## SGCG (Gamma-sarcoglycan) in Gallus gallus [A0A1D5PL96]

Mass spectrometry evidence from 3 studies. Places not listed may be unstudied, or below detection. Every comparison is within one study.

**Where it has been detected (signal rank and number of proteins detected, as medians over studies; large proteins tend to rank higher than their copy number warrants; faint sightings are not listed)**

breast muscle; no. 560 of 1300 (1 study)

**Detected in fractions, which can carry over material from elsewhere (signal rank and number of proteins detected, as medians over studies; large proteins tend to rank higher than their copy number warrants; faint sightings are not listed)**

pectoralis major muscle, sarcoplasmic reticulum; no. 140 of 1700 (1 study)

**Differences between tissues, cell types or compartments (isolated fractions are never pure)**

Gallus gallus embryo cells | migrasomes (collagen) vs cell body | 1.8x higher (n=3)